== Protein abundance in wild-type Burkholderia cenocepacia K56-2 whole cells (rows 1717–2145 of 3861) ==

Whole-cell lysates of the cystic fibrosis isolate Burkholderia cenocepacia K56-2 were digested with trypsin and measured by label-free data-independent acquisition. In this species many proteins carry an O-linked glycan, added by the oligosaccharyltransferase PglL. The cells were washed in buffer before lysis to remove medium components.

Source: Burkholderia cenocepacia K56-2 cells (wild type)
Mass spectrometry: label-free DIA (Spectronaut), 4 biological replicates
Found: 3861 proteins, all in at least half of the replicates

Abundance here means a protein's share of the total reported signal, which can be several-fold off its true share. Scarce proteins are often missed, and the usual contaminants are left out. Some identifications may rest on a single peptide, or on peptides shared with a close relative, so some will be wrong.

1717. BCAL0860 – Putative protease  47 ppm
1718. B4EFB1 – UbiC transcription regulator-associated domain protein  47 ppm
1719. B4EP72 – Uncharacterized protein  47 ppm
1720. rsmA – Ribosomal RNA small subunit methyltransferase A  47 ppm
1721. B4E8Z1 – quinolinate synthetase complex, A subunit  47 ppm
1722. B4EJR7 – 3-oxoadipyl-CoA thiolase  47 ppm
1723. B4E7W7 – queuosine biosynthesis protein QueD  47 ppm
1724. B4EN05 – tautomerase enzyme  47 ppm
1725. B4E8I1 – Exported protein  47 ppm
1726. B4ED97 – transferase hexapeptide repeat protein  47 ppm
1727. B4EB09 – molybdopterin converting factor, subunit 1  47 ppm
1728. BCAL2114 – Uracil DNA glycosylase superfamily protein  47 ppm
1729. B4EFB3 – succinate dehydrogenase, hydrophobic membrane anchor protein  47 ppm
1730. B4E5U4 – RNB-like protein  47 ppm
1731. B4EI39 – PF10933 family protein  47 ppm
1732. B4EG13 – transcriptional regulator, PadR family  46 ppm
1733. B4E956 – 4-phosphoerythronate dehydrogenase  46 ppm
1734. B4EAD2 – PF10696 family protein  46 ppm
1735. B4EAP4 – lipoprotein, YaeC family  46 ppm
1736. B4E5W0 – N-acetylmuramoyl-L-alanine amidase  46 ppm
1737. B4EA50 – sigma-54 interaction domain protein  46 ppm
1738. B4ECX9 – cyclic diguanylate phosphodiesterase (EAL) domain protein  46 ppm
1739. B4EA11 – DUF427 domain-containing protein  46 ppm
1740. B4EP61 – phage-like baseplate assembly protein  46 ppm
1741. B4EJ86 – GHKL domain protein  46 ppm
1742. B4EKD7 – transcriptional regulator, TetR family  46 ppm
1743. B4EER3 – MaoC-like protein  46 ppm
1744. B4EK51 – isocitrate lyase domain protein  46 ppm
1745. B4EE23 – ATP-dependent DNA helicase RecG, partial  46 ppm
1746. B4EL02 – acylphosphatase  46 ppm
1747. B4EIJ8 – carboxyl transferase domain protein  46 ppm
1748. B4EN07 – TOBE domain protein  46 ppm
1749. B4EEE9 – dehydrogenase E1 component  45 ppm
1750. B4EAW2 – HflK protein  45 ppm
1751. 443592726 – hypothetical protein BURCENK562V_2720  45 ppm
1752. B4EBM7 – 2-dehydropantoate 2-reductase  45 ppm
1753. B4EBJ5 – PF05742 family protein  45 ppm
1754. B4EMZ3 – PF09722 family protein  45 ppm
1755. B4EC37 – hydroxyisourate hydrolase  45 ppm
1756. B4EBT2 – Uncharacterized protein  45 ppm
1757. B4E873 – Hypothetical phage protein  45 ppm
1758. B4E6I0 – DNA topoisomerase IV, A subunit  45 ppm
1759. B4EP63 – Uncharacterized protein  45 ppm
1760. B4EGV4 – response regulator receiver domain protein  45 ppm
1761. glnE – Bifunctional glutamine synthetase adenylyltransferase/adenylyl-removing enzyme  45 ppm
1762. BCAL3417 – UDP-N-acetylmuramate--alanine ligase  45 ppm
1763. B4E6F3 – DUF1841 family protein  45 ppm
1764. B4E577 – receptor family ligand-binding region  45 ppm
1765. B4EA59 – PTS system fructose IIA component  45 ppm
1766. B4E911 – Exported protein  45 ppm
1767. B4E819 – flagellar protein FliT  44 ppm
1768. B4EKB0 – Uncharacterized protein  44 ppm
1769. B4EP58 – Uncharacterized protein  44 ppm
1770. B4E6B6 – cellulose synthase operon protein YhjU  44 ppm
1771. B4ED53 – ABC transporter, permease protein  44 ppm
1772. B4ENZ1 – deoxyribose operon repressor  44 ppm
1773. B4EJU7 – KR domain protein  44 ppm
1774. queC – 7-cyano-7-deazaguanine synthase  44 ppm
1775. B4E5V3 – PF11906 family protein  44 ppm
1776. B4EIJ6 – putative acetyl-CoA carboxylase, biotin carboxylase subunit  44 ppm
1777. B4EEQ4 – Exported protein  44 ppm
1778. B4E9E3 – UbiC transcription regulator-associated domain protein  44 ppm
1779. B4EBF9 – ChaC-like protein  44 ppm
1780. B3KYE5 – initiator RepB protein  43 ppm
1781. B4E6Y6 – acyl-CoA thioester hydrolase, YbgC/YbaW family  43 ppm
1782. B4ECQ8 – DEAD/DEAH box helicase  43 ppm
1783. B4EMA4 – pyridine nucleotide-disulfide oxidoreductase  43 ppm, detected in 3 of 4
1784. B4EFD7 – PF06224 family protein  43 ppm
1785. B4EPK9 – LysR substrate binding domain protein  43 ppm
1786. B4E593 – 4-hydroxyphenylpyruvate dioxygenase  43 ppm
1787. BCAL0757 – Putative membrane protein  43 ppm
1788. B4E947 – Outer membrane porin protein  43 ppm
1789. B4E9Z6 – ferric uptake regulator family protein  43 ppm
1790. B4E8G7 – PF10667 family protein  43 ppm
1791. B4E8I4 – FAD dependent oxidoreductase  43 ppm
1792. B4EQP6 – Methyltransferase FkbM domain-containing protein  43 ppm
1793. B4EF07 – Cd(II)/Pb(II)-responsive transcriptional regulator  43 ppm
1794. B4E8M9 – curli production assembly/transport component CsgG  43 ppm
1795. B4EI33 – NIPSNAP family protein  43 ppm
1796. BCAM2624 – Putative membrane protein  43 ppm
1797. 443604034 – glycosyltransferase, group 1 family protein  43 ppm
1798. BCAM2680 – Putative membrane protein  42 ppm
1799. B4EEG9 – Transcription factor zinc-finger domain-containing protein  42 ppm
1800. B4EBJ1 – DNA polymerase III, delta' subunit  42 ppm
1801. B4EES3 – transcriptional regulator, Fis family  42 ppm
1802. B4EM11 – squalene synthase HpnD  42 ppm
1803. B4EF98 – ABC transporter, solute-binding protein  42 ppm
1804. B4EMZ0 – sigma-54 interaction domain protein  42 ppm
1805. B4E694 – glyoxalase-like domain protein  42 ppm
1806. B4EIZ7 – methylmalonate-semialdehyde dehydrogenase (acylating)  42 ppm
1807. B4EP66 – Apea-like HEPN domain-containing protein  42 ppm
1808. B4EEP6 – Uncharacterized protein  42 ppm
1809. 443603862 – HD domain protein  42 ppm
1810. B4E930 – Transposase  42 ppm
1811. B4ED54 – ABC transporter, substrate-binding protein, family 5  42 ppm
1812. BCAL1802 – LacI family regulatory protein  42 ppm
1813. B4EN10 – molybdate ABC transporter, periplasmic molybdate-binding protein  42 ppm
1814. B4EH87 – fucose-binding lectin II  42 ppm
1815. B4EL47 – putative addiction module antidote protein  42 ppm
1816. wzt – ABC transporter ATP-binding protein  42 ppm
1817. 443591598 – general secretion pathway protein L-like protein, partial  42 ppm
1818. B4EE07 – nitric oxide dioxygenase  42 ppm
1819. 443595161 – RNA methyltransferase, TrmH family, group 1  42 ppm
1820. B4E9T3 – hydrolase, alpha/beta domain protein  42 ppm
1821. B4EEP7 – PF12086 family protein  42 ppm
1822. B4E8P7 – Uncharacterized protein  42 ppm
1823. B4EAB8 – TIGR01244 family protein  42 ppm
1824. B4ECW8 – aminotransferase, class V  42 ppm
1825. B4EBW3 – DEAD/DEAH box helicase, partial  42 ppm
1826. B4E6I9 – cell division protein FtsQ  42 ppm
1827. B4E8E1 – PF04357 family protein  41 ppm
1828. B4E5R4 – KR domain protein  41 ppm
1829. B4E979 – Exported protein  41 ppm
1830. 443594846 – transcriptional regulator, TetR family  41 ppm
1831. B4EFX2 – response regulator receiver domain protein  41 ppm
1832. B4EK16 – transcriptional regulator, TetR family  41 ppm
1833. BCAM1962A – Cupin type-2 domain-containing protein  41 ppm
1834. BCAM1424 – Methyl-accepting chemotaxis protein  41 ppm
1835. B4EAG8 – Exported protein  41 ppm
1836. B4EB21 – polysaccharide deacetylase  41 ppm
1837. B4E881 – DNA-binding protein HU  41 ppm
1838. B4EC35 – LysR substrate binding domain protein  41 ppm
1839. B4E7E3 – YaeQ protein  41 ppm
1840. B4E7B5 – phenylacetate-CoA ligase  41 ppm
1841. B4EQ06 – excinuclease ABC, A subunit  41 ppm
1842. B4ELJ2 – MarR family protein  41 ppm
1843. B4E7J2 – transcriptional regulator, MerR family  41 ppm
1844. B4E8L4 – flagellar P-ring protein FlgI  40 ppm
1845. B4EEF2 – dihydrolipoyl dehydrogenase  40 ppm
1846. B4EAI7 – fatty acid/phospholipid synthesis protein PlsX  40 ppm
1847. B4EPU8 – PF11528 family protein  40 ppm
1848. B4EGZ2 – FAD dependent oxidoreductase  40 ppm
1849. B4E5Q7 – KDP operon transcriptional regulatory protein KdpE  40 ppm
1850. B4E6F1 – endonuclease III  40 ppm
1851. B4EHM3 – dimodular nonribosomal peptide synthetase family protein  40 ppm
1852. B4ELC9 – isochorismatase family protein  40 ppm
1853. B4EK08 – PAS domain S-box protein  40 ppm
1854. B4ELW1 – Hypothetical phage protein  40 ppm
1855. acdS – 1-aminocyclopropane-1-carboxylate deaminase  40 ppm
1856. B4EH40 – tetrahydrofolate dehydrogenase/cyclohydrolase, NAD(P)-binding-like domain protein  40 ppm
1857. B4EML5 – pyridine nucleotide-disulfide oxidoreductase  40 ppm
1858. BceJ2315_57450 – UPF0145 protein BceJ2315_57450  40 ppm
1859. B4E8C6 – methyltransferase domain protein  40 ppm
1860. BCAS0758 – Uncharacterized protein  40 ppm
1861. B4E8G5 – dihydroxy-acid dehydratase  40 ppm
1862. B4E5Q0 – alanine--tRNA ligase-like protein  40 ppm
1863. B4E609 – glycerophosphodiester phosphodiesterase family protein  40 ppm
1864. B4ED24 – NAD dependent epimerase/dehydratase family protein  39 ppm
1865. B4E8H5 – putative xanthine dehydrogenase accessory factor  39 ppm
1866. B4ECQ5 – ribosomal-protein-alanine acetyltransferase  39 ppm
1867. B4EB30 – histone deacetylase family protein  39 ppm
1868. B4EC78 – SsrA-binding protein  39 ppm
1869. B4EAB6 – sigma-54 interaction domain protein  39 ppm
1870. B4EIL5 – calcineurin-like phosphoesterase family protein  39 ppm
1871. B4EIW8 – oxidoreductase molybdopterin-binding domain protein  39 ppm
1872. B4EH97 – peroxiredoxin  39 ppm
1873. 443599085 – phosphate regulon transcriptional regulatory protein PhoB  39 ppm
1874. B4EI11 – FCD domain protein  39 ppm
1875. BCAL1040 – Glycosyl transferases group 1 protein  39 ppm, detected in 3 of 4
1876. 443605361 – acetyltransferase, GNAT family  39 ppm
1877. B4EC77 – polyketide cyclase/dehydrase  39 ppm
1878. B4E6B0 – glycosyl hydrolase family 8  39 ppm
1879. B4E5B4 – ATP-dependent DNA helicase RecQ  39 ppm
1880. B4EQE1 – TOBE domain protein  39 ppm
1881. B4EN55 – oxidoreductase, 2OG-Fe(II) oxygenase family protein  39 ppm
1882. B4E695 – flavin reductase-like domain protein  39 ppm
1883. B4EAJ1 – tetrapyrrole methylase  39 ppm
1884. B4EAA9 – efflux transporter, RND family, MFP subunit  39 ppm
1885. B4EBI1 – L-asparaginase, type II  39 ppm
1886. B4E8V2 – sirohydrochlorin cobaltochelatase  39 ppm
1887. B4EAN8 – TM2 domain protein  38 ppm
1888. BCAL0179 – Uncharacterized protein  38 ppm
1889. B4EAJ7 – molybdenum cofactor biosynthesis protein A  38 ppm
1890. B4EC46 – OHCU decarboxylase  38 ppm
1891. B4EA19 – Sua5/YciO/YrdC/YwlC family protein  38 ppm
1892. B4EBW9 – S-(hydroxymethyl)glutathione synthase  38 ppm
1893. B4EG31 – PF11745 family protein  38 ppm
1894. B4E5M8 – Amino acid transporter exported protein  38 ppm
1895. 443598210 – PAS domain S-box protein  38 ppm
1896. B4EB01 – carboxymuconolactone decarboxylase family protein  38 ppm
1897. B4ELX8 – PF06475 family protein  38 ppm
1898. B4E937 – putative dihydroneopterin aldolase  38 ppm
1899. B4E830 – PF12266 family protein  38 ppm
1900. B4EN00 – putative thiamine-phosphate diphosphorylase  38 ppm
1901. B4EIT9 – Uncharacterized protein  38 ppm
1902. recR – Recombination protein RecR  37 ppm
1903. B4E5S8 – competence/damage-inducible protein CinA  37 ppm
1904. B4EAK2 – RmuC domain protein  37 ppm
1905. B4EG99 – DUF427 domain-containing protein  37 ppm
1906. B4E9M6 – KR domain protein  37 ppm
1907. B4E8X9 – ABC transporter, ATP-binding protein  37 ppm
1908. B4E921 – ABC transporter, solute-binding protein  37 ppm
1909. B4EAC2 – polyamine ABC transporter, ATP-binding protein  37 ppm
1910. B4ENX6 – PIN domain protein  37 ppm
1911. erpA – Putative iron-sulfur cluster insertion protein ErpA  37 ppm
1912. B4E7L3 – tRNA pseudouridine(55) synthase  37 ppm
1913. B4EP70 – Uncharacterized protein  37 ppm
1914. B4EM78 – cyclic nucleotide-binding domain protein  37 ppm
1915. B4E6M3 – type III restriction enzyme, res subunit  37 ppm
1916. B4E6M4 – DNA methylase family protein  37 ppm
1917. BCAS0662 – Knr4/Smi1-like domain-containing protein  37 ppm
1918. B4EA05 – inner membrane multidrug efflux protein BpeB  37 ppm
1919. B4EPC6 – KR domain protein  37 ppm
1920. B4EG37 – PF11448 family protein  36 ppm
1921. B4E8W7 – KR domain protein  36 ppm
1922. B4E7A6 – adenylate cyclase  36 ppm
1923. B4EJZ1 – MerR DNA-binding domain-containing protein  36 ppm
1924. B4EFX3 – glutaminase A  36 ppm
1925. B4EER2 – MaoC-like protein  36 ppm
1926. BCAM1453 – LysR family regulatory protein  36 ppm
1927. B4ED23 – transcriptional regulator  36 ppm
1928. B4EDB8 – protein TolR  36 ppm
1929. B4E6P3 – MarR family protein  36 ppm
1930. B4EHE3 – aldehyde dehydrogenase (NAD) family protein  36 ppm
1931. B4EAN2 – NUDIX domain protein  36 ppm
1932. BCAL1414 – Putative hydrolase  36 ppm
1933. B4E9E2 – oxidoreductase, aldo/keto reductase family protein  36 ppm
1934. B4EIV7 – transcriptional regulator, AsnC family  36 ppm
1935. B4EM24 – O-methyltransferase  36 ppm
1936. bioA – Putative adenosylmethionine-8-amino-7-oxononanoate aminotransferase  36 ppm
1937. B4E9C0 – transcriptional regulator, IclR family, C-terminal domain protein  36 ppm
1938. B4ECX4 – fumarylacetoacetase  36 ppm
1939. ruvA – Holliday junction branch migration complex subunit RuvA  36 ppm
1940. B4EML4 – Rieske [2Fe-2S] domain protein  36 ppm
1941. B4EL78 – FR47-like protein  36 ppm
1942. B4EGU7 – phospholipase/carboxylesterase  36 ppm
1943. B4EBZ4 – PF11161 family protein  36 ppm
1944. B4EK52 – YbaK/proline--tRNA ligase associated domain protein  36 ppm
1945. B4EFV7 – response regulator receiver domain protein  36 ppm
1946. rne1 – Ribonuclease E  36 ppm
1947. uxuA – Mannonate dehydratase  35 ppm, detected in 3 of 4
1948. B4E7L7 – MarR family protein  35 ppm
1949. B4EPY1 – Exported protein  35 ppm
1950. BCAL0086 – Hypothetical phage protein  35 ppm
1951. BCAL1518 – AFG1-like ATPase  35 ppm
1952. 443591288 – DnaK domain protein  35 ppm
1953. B4EAM9 – ribosome small subunit-dependent GTPase A  35 ppm
1954. clpS – ATP-dependent Clp protease adapter protein ClpS  35 ppm
1955. B4EFZ0 – initiator RepB protein  35 ppm
1956. B4E8D3 – haloacid dehalogenase-like hydrolase  35 ppm
1957. deoA – Thymidine phosphorylase  35 ppm
1958. B4E599 – phenylacetate-CoA oxygenase, PaaJ subunit  35 ppm
1959. B4E8L9 – flagellar hook-associated protein 3  35 ppm
1960. 443597101 – beta-ketoadipate pathway transcriptional regulator, PcaR/PcaU/PobR family  35 ppm
1961. B4E7I5 – RelA/SpoT family protein  35 ppm
1962. B4EE85 – S-adenosylmethionine-dependent methyltransferase, YraL family  35 ppm
1963. B4EAH5 – GTP-binding protein LepA  35 ppm
1964. B4E5I2 – ankyrin repeat protein  35 ppm
1965. 443591097 – LysR substrate binding domain protein  35 ppm
1966. B4EIN7 – transcriptional regulator, TetR family  35 ppm
1967. B4EFE8 – bifunctional NMN adenylyltransferase/NUDIX hydrolase  35 ppm
1968. B4EAA8 – transcriptional regulator, TetR family  35 ppm
1969. B4E5U5 – Esterase  34 ppm
1970. B4E7M4 – PF09917 family protein  34 ppm
1971. BCAL1864 – Polyphenol oxidase  34 ppm
1972. B4EEX0 – FCD domain protein  34 ppm
1973. B4EIU7 – pyridoxal-dependent decarboxylase domain protein  34 ppm
1974. B4EQ47 – NADP oxidoreductase coenzyme F420-dependent  34 ppm
1975. B4EK10 – receptor family ligand-binding region  34 ppm
1976. B4EF22 – toxin-antitoxin system, antitoxin component, ribbon-helix-helix domain protein  34 ppm
1977. BCAL3194 – Putative membrane protein  34 ppm
1978. B4E7W6 – 7-carboxy-7-deazaguanine synthase  34 ppm
1979. B4EGG9 – KR domain protein  34 ppm
1980. B4E594 – transcriptional regulator, AsnC family  34 ppm
1981. B4E6Y5 – NUDIX domain protein  34 ppm
1982. B4E853 – FCD domain protein  34 ppm
1983. 443603421 – hypothetical protein BURCENK562V_3571  34 ppm
1984. 443591930 – homogentisate 1,2-dioxygenase  34 ppm
1985. BCAL2352 – Carbonic anhydrase  34 ppm
1986. B4EBY5 – PF11136 family protein  34 ppm
1987. fliF – Flagellar M-ring protein  34 ppm
1988. tilS – tRNA(Ile)-lysidine synthase  34 ppm
1989. B4ENX7 – transcriptional regulator, AbrB family  34 ppm
1990. B4E9G2 – Protein SirB1 N-terminal domain-containing protein  34 ppm
1991. cobL – Precorrin-6Y C5,15-methyltransferase [decarboxylating]  34 ppm
1992. metXS – Homoserine O-succinyltransferase  34 ppm
1993. B4EPK3 – hydrolase, alpha/beta domain protein  33 ppm
1994. xseB – Exodeoxyribonuclease 7 small subunit  33 ppm
1995. B4EPK1 – transcriptional regulator, TetR family  33 ppm
1996. B4E815 – flagellar motor switch protein FliG  33 ppm
1997. B4EAH6 – Fn3-like domain protein, PF05768 family  33 ppm
1998. B4EIH3 – squalene/phytoene synthase  33 ppm
1999. B4E7F8 – phosphonoacetate hydrolase  33 ppm
2000. B4EAB7 – metallo-beta-lactamase domain protein  33 ppm
2001. B4EB83 – PF11180 family protein  33 ppm
2002. B4EJU4 – peroxidase-like protein  33 ppm
2003. B4EAE7 – Exported protein  33 ppm
2004. B4E6F4 – cytochrome C  33 ppm
2005. B4EH76 – putative lipoprotein  33 ppm
2006. B4EEH1 – Hsp20/alpha crystallin family protein  33 ppm
2007. thiE – Thiamine-phosphate synthase  33 ppm
2008. B4ED72 – base excision DNA repair protein, HhH-GPD family  33 ppm
2009. B4E954 – YbaK/proline--tRNA ligase associated domain protein  33 ppm
2010. B4EJL2 – putative 4-hydroxyphenylpyruvate dioxygenase  33 ppm
2011. B4EB77 – formate dehydrogenase, alpha subunit  33 ppm
2012. BCAL1394 – Putative exported protein  33 ppm
2013. B4EF88 – Uncharacterized protein  33 ppm
2014. B4EFV5 – SIS domain protein  33 ppm
2015. B4EIL8 – response regulator receiver domain protein  33 ppm
2016. BCAM1795 – NAD-dependent epimerase/dehydratase  32 ppm
2017. dusA – tRNA-dihydrouridine(20/20a) synthase  32 ppm
2018. B4E849 – ribonuclease R  32 ppm
2019. B4E9P4 – biotin--[acetyl-CoA-carboxylase] ligase  32 ppm
2020. B4EDB9 – protein TolA  32 ppm
2021. B4E5N9 – Membrane protein  32 ppm
2022. B4EMP9 – YCII-related domain-containing protein  32 ppm
2023. 443606011 – hypothetical protein BURCENK562V_A2531, partial  32 ppm
2024. B4EB80 – bacterial transcriptional activator domain protein  32 ppm
2025. deoC – Deoxyribose-phosphate aldolase  32 ppm
2026. B4EMM3 – four helix bundle sensory module for signal transduction  32 ppm
2027. BCAL0047 – Putative acyl-CoA dehydrogenase  32 ppm
2028. B4EHB7 – transglutaminase-like protein  32 ppm
2029. 443595215 – response regulator receiver domain protein  32 ppm
2030. B4EGF0 – leucine rich repeat protein  32 ppm
2031. B4EEZ1 – AMP-binding enzyme  32 ppm
2032. 443599192 – RES domain protein  32 ppm
2033. B4EAL8 – DNA-binding helix-turn-helix protein  32 ppm
2034. B4ECY0 – S-(hydroxymethyl)glutathione synthase  32 ppm
2035. hpaE – 5-carboxy-2-hydroxymuconate semialdehyde dehydrogenase  32 ppm
2036. B4E6N4 – flagellar biosynthetic protein FliO  32 ppm
2037. B4EDA6 – hydrolase, TatD family  32 ppm
2038. B4EGH2 – PF09391 family protein  32 ppm
2039. B4E8W0 – receptor family ligand-binding region domain protein  31 ppm
2040. B4EEV9 – DNA polymerase III, delta subunit  31 ppm
2041. B4EEK5 – HAD hydrolase, family IB  31 ppm
2042. B4EBJ7 – hydrolase, alpha/beta domain protein  31 ppm
2043. B4EAT3 – NUDIX domain protein  31 ppm
2044. B4EG48 – PF09950 family protein  31 ppm
2045. B4EMP1 – short chain dehydrogenase  31 ppm
2046. B4ECB3 – PF07273 family protein  31 ppm
2047. B4EN68 – Uncharacterized protein  31 ppm
2048. BCAL2962b – Uncharacterized protein  31 ppm
2049. B4E6P7 – general secretory pathway protein M  31 ppm
2050. B4EEV6 – transcriptional regulator, RpiR family  31 ppm
2051. rsmG – Ribosomal RNA small subunit methyltransferase G  31 ppm
2052. B4ELS2 – Uncharacterized protein  31 ppm
2053. cynS – Cyanate hydratase  31 ppm
2054. B4E5P0 – PF11304 family protein, partial  31 ppm
2055. BCAL2796 – Putative benzoylformate decarboxylase  31 ppm
2056. B4EM67 – aldose 1-epimerase  31 ppm
2057. B4E942 – N-acylglucosamine 2-epimerase  31 ppm
2058. B4EIQ6 – Exported protein  31 ppm
2059. B4EQE3 – efflux transporter, RND family, MFP subunit  31 ppm
2060. B4ELC1 – ABC transporter, substrate-binding protein, family 3  30 ppm
2061. B4EA92 – ABC transporter, ATP-binding protein  30 ppm
2062. lpxC – UDP-3-O-acyl-N-acetylglucosamine deacetylase  30 ppm
2063. 443600513 – hypothetical protein BURCENK562V_3300  30 ppm
2064. B4E8E2 – outer membrane protein, OMP85 family, partial  30 ppm
2065. B4ECB6 – Uncharacterized protein  30 ppm
2066. BCAM1710 – Putative enoyl-CoA hydratase/isomerase  30 ppm
2067. B4EIN9 – MarR family protein  30 ppm
2068. 443603963 – penicillin-binding protein, 1A family  30 ppm
2069. B4ELF1 – NmrA family protein  30 ppm
2070. B4ELP7 – carboxymuconolactone decarboxylase family protein  30 ppm
2071. 443599871 – glycosyltransferase, group 1 domain protein  30 ppm
2072. B4EEF0 – transketolase, pyridine binding domain protein  30 ppm
2073. B4EFE0 – haloacid dehalogenase-like hydrolase  30 ppm
2074. BCAL2962 – Uncharacterized protein  30 ppm
2075. B4EKH1 – oxidoreductase, short chain dehydrogenase/reductase family protein  30 ppm
2076. 443605175 – uroporphyrinogen-III C-methyltransferase  30 ppm
2077. B4EJQ9 – transcriptional regulator, GntR family  30 ppm
2078. B4EBA8 – Exported protein  30 ppm
2079. B4EGC8 – acyl-CoA dehydrogenase, C-terminal domain protein  30 ppm
2080. B4EM00 – diguanylate cyclase (GGDEF) domain protein  30 ppm
2081. B4EJV4 – oxidoreductase, aldo/keto reductase family protein  30 ppm
2082. B4EFS4 – dienelactone hydrolase family protein  30 ppm
2083. B4EJH7 – FCD domain protein  30 ppm
2084. B4ECK5 – glucarate dehydratase  30 ppm
2085. BCAL0688 – Alginate biosynthesis protein AlgP  30 ppm
2086. BCAL2168 – Putative methyltransferase  30 ppm
2087. B4E9H6 – N-acetylmuramoyl-L-alanine amidase  30 ppm
2088. BCAL1462 – Putative Trp repressor binding protein  29 ppm
2089. B4ECS7 – bis(5'-nucleosyl)-tetraphosphatase (symmetrical)  29 ppm
2090. B4EE51 – glutamate synthase domain protein  29 ppm
2091. B4E6T6 – transcriptional regulator, TetR family  29 ppm
2092. B4E5P9 – PF06041 family protein  29 ppm
2093. B4EA07 – multidrug efflux pump transcriptional repressor BpeR  29 ppm
2094. B4E651 – ubiquinol-cytochrome c reductase, iron-sulfur subunit  29 ppm
2095. B4E936 – PP-loop family protein  29 ppm
2096. BCAM1826 – Putative N-hydroxyarylamine O-acetyltransferase  29 ppm
2097. B4EEP8 – Cu(I)-responsive transcriptional regulator  29 ppm
2098. B4EPD0 – DUF4440 domain-containing protein  29 ppm
2099. B4EC28 – penicillin-binding protein, 1A family  29 ppm
2100. B4EFD2 – alpha,alpha-trehalase  29 ppm
2101. B4EB14 – PF04430 family protein  29 ppm
2102. BCAL0080 – Putative cytochrome  29 ppm
2103. B4EBC1 – PF12447 family protein  29 ppm
2104. B4E6G0 – 3-demethylubiquinone-9 3-methyltransferase domain protein  29 ppm
2105. B4E9E4 – CoA-transferase family III protein  29 ppm
2106. B4EMZ7 – glutathione S-transferase, N-terminal domain protein  28 ppm
2107. 443594963 – hypothetical protein BURCENK562V_A1614  28 ppm
2108. B4EQ33 – GHKL domain protein  28 ppm
2109. B4EJN0 – molybdopterin-binding domain of aldehyde dehydrogenase protein  28 ppm
2110. B4EEQ7 – toxin-antitoxin system toxin component, PIN family  28 ppm
2111. B4E5W1 – Exported protein  28 ppm
2112. B4EHZ7 – 4-phosphoerythronate dehydrogenase  28 ppm
2113. B4EII2 – putative HTH-type transcriptional regulator RafR  28 ppm
2114. B4EC16 – PF08811 family protein  28 ppm
2115. B4E818 – flagellar protein FliS  28 ppm
2116. B4EK17 – glutathione S-transferase, N-terminal domain protein  28 ppm
2117. BCAM1423 – Putative AMP-binding enzyme  28 ppm
2118. B4EFA7 – 2-methylcitrate dehydratase  28 ppm
2119. B4ECT5 – rubredoxin  28 ppm
2120. B4E7Y4 – methionine biosynthesis protein MetW  28 ppm
2121. B4EDD8 – UDP-3-O-[3-hydroxymyristoyl] N-acetylglucosamine deacetylase  28 ppm
2122. B4E855 – Hypothetical phage protein  28 ppm
2123. B4EJH9 – proline racemase  28 ppm
2124. B4EK13 – beta-lactamase  28 ppm
2125. B4EPW0 – NAD-binding protein  28 ppm
2126. B4E887 – Phage DNA transposition protein  28 ppm
2127. 443594720 – PF12112 family protein  28 ppm
2128. B4EFU5 – malate/L-lactate dehydrogenase  28 ppm
2129. 443601307 – KR domain protein  28 ppm, detected in 3 of 4
2130. B4EJY0 – glutamine-fructose-6-phosphate transaminase (isomerizing)  27 ppm
2131. B4EG34 – transcriptional regulator, ArgP family  27 ppm
2132. B4E8J6 – MarR family regulatory protein  27 ppm
2133. B4E8Y9 – L-aspartate oxidase  27 ppm
2134. BCAL0181 – HIT domain-containing protein  27 ppm
2135. B4EA44 – holo-[acyl-carrier-protein] synthase  27 ppm
2136. B4E8F6 – nicotinate-nucleotide--dimethylbenzimidazole phosphoribosyltransferase  27 ppm
2137. B4EAJ2 – putative signal peptide peptidase SppA, 36K type  27 ppm
2138. B4E6Z1 – KR domain protein  27 ppm
2139. B4EDW0 – amino-acid N-acetyltransferase  27 ppm
2140. B4EBB3 – MarR family protein  27 ppm
2141. B4E7H6 – PAS domain S-box protein  27 ppm
2142. B4EKD4 – MarR family protein  27 ppm
2143. 443596632 – cobyric acid synthase CobQ  27 ppm
2144. B4E7B1 – phosphoglycolate phosphatase, bacterial  27 ppm
2145. B4EIP0 – Rubredoxin  27 ppm